SELENOH Selenoprotein H in Equus caballus

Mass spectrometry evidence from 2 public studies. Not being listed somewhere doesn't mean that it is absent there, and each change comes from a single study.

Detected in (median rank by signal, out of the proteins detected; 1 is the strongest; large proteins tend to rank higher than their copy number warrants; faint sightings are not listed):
- superficial digital flexor tendon; no. 850 of 4600 (1 study)
- endometrium; no. 670 of 2000 (1 study)
- common digital extensor tendon; no. 1000 of 3800 (1 study)
- deep digital flexor tendon; no. 1100 of 3900 (1 study)